mlc-5 (Myosin-2 essential light chain) in Caenorhabditis elegans [Q9XVI9]

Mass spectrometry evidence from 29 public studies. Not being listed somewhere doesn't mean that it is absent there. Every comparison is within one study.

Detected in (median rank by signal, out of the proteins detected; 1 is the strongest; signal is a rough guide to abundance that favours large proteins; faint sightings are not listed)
embryo [no. 430 of 1900 (1 study)]
whole body [no. 710 of 5100 (9 studies, middle half 650 to 1000)]
gonad [no. 510 of 2500 (1 study)]
whole organism [no. 750 of 4100 (6 studies, 270 to 2600)]
whole animal [no. 1200 of 4300 (3 studies, 760 to 1300)]
intestine [no. 920 of 2100 (1 study)]
adult worm [no. 980 of 2100 (1 study)]
L4 larva [no. 1400 of 3800 (2 studies, 1000 to 1700)]
larva [no. 1600 of 3300 (1 study)]
young adult [no. 2300 of 5200 (2 studies, 810 to 3800)]
dauer larva [no. 1800 of 3100 (1 study)]

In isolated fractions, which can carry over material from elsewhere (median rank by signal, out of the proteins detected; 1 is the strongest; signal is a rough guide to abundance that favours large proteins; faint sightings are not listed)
whole animal, polysomes [no. 350 of 2900 (1 study)]
whole-animal lysate, soluble fraction [no. 910 of 4000 (1 study)]
L4 larva, mitochondria [no. 1400 of 5900 (1 study)]

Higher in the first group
day 6 vs day 0, wild type [insoluble protein aggregates from Caenorhabditis elegans]: 1.7× (n=3)
day 5 vs day 1 of adulthood, wild type [whole adult C. elegans worms]: 2.2× (n=4)
daf-2(e1370) vs wild type, both at day 15 of adulthood [whole adult C. elegans worms]: 2.1× (n=4)

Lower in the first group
added Hsp16.2 vs no added chaperone [insoluble fraction of lysate from non-synchronized hsp-17 deletion Caenorhabditis elegans heated at 37 °C]: quantified only in lysate alone (n=4)
added Sip1 vs no added chaperone [insoluble fraction of lysate from non-synchronized hsp-17 deletion Caenorhabditis elegans heated at 37 °C]: quantified only in lysate alone (n=4)

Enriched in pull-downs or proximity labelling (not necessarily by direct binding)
anti-Lys48-linked polyubiquitin IP vs anti-FLAG control IP [immunoprecipitates from wild-type Caenorhabditis elegans at day 5 of adulthood]: quantified only in K48 polyUb IP (n=3)
TurboID::PRG-1 pull-down vs TurboID::PIE-1 3'UTR control [TurboID proximity-labelling pull-downs from adult Caenorhabditis elegans]: 5.1× (n=3)
UNC-45-miniTurbo proximity labelling vs UNC-45-FLAG negative control [streptavidin pull-downs from young adult Caenorhabditis elegans with transgenes expressed in body wall muscle]: 5.1× (n=5)

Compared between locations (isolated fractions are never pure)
gonad vs intestine, single-worm tissue [Caenorhabditis elegans]: 1.9× higher (n=6)